== Caenorhabditis elegans tag-123 (Transmembrane 9 superfamily member) ==

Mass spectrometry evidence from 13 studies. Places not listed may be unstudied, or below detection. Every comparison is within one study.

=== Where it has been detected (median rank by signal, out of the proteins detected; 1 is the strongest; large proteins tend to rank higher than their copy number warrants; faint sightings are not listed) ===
whole body; #2000 of 5100 (3 studies, 1500 to 2600)
intestine; #1300 of 2100 (1 study)
whole organism; #1900 of 4500 (2 studies, 1800 to 2000)
young adult; #2300 of 5400 (1 study)
larva; #1800 of 3300 (1 study)
whole animal; #2700 of 5000 (3 studies, 2300 to 3600)

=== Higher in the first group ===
day 5 vs day 1 of adulthood, wild type, in whole adult C. elegans worms: 1.9-fold (n=4)

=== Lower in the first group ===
UV-B (60 mJ/cm2, 6 h) vs mock treatment, in whole L1 larvae of Caenorhabditis elegans (wild type N2): 1.6-fold (n=5)
UV-B (60 mJ/cm2, 6 h) vs mock treatment, in whole L1 larvae of Caenorhabditis elegans lin-52(n771) mutants: 2-fold (n=5)
added Sip1 vs no added chaperone, in soluble fraction of lysate from non-synchronized hsp-17 deletion Caenorhabditis elegans heated at 37 °C: 2.1-fold (n=4)
added Sip1 vs no added chaperone, in insoluble fraction of lysate from non-synchronized hsp-17 deletion Caenorhabditis elegans heated at 37 °C: 2-fold (n=4)

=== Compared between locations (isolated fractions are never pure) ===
gonad vs intestine, single-worm tissue, in Caenorhabditis elegans: quantified only in intestine, 1 worm (n=6)
gonad vs intestine, tissue pooled from five worms, in Caenorhabditis elegans: quantified only in intestine, 5 worms (n=4)
gonad vs intestine, in Caenorhabditis elegans: 6.5-fold lower (n=3)